**Metabolites identified in raw red raspberry (Rubus idaeus) fruit by LC-MS/MS**

Frozen raw red raspberries were extracted with ethanol as part of a broad survey of foods and beverages. The extracts were analysed by reverse-phase liquid chromatography with positive-mode tandem mass spectrometry. Compounds were named by matching fragment spectra to reference libraries, so only a small share of the fruit's metabolites is covered.

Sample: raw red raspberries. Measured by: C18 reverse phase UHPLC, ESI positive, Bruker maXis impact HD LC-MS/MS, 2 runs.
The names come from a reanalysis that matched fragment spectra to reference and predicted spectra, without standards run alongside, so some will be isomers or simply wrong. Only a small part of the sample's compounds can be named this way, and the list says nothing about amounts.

{"compound": "Citric acid", "runs_seen_in": "2/2"}
{"compound": "Phenylalanine", "runs_seen_in": "2/2"}
{"compound": "Tryptophan", "runs_seen_in": "2/2"}
{"compound": "Ellagic acid", "runs_seen_in": "1/2"}
{"compound": "Euscaphic acid", "runs_seen_in": "1/2"}
{"compound": "Tetrahydroharman-3-carboxylic acid", "runs_seen_in": "1/2"}
{"compound": "Tyrosine", "runs_seen_in": "1/2"}

Ellagic acid is a hallmark of raspberries and other Rubus fruits, where it occurs largely bound as ellagitannins, and euscaphic acid is a triterpenoid known from Rubus species. Citric acid is one of the fruit's main organic acids. Tetrahydroharman-3-carboxylic acid is a tetrahydro-β-carboline that forms from tryptophan in fruits and processed foods.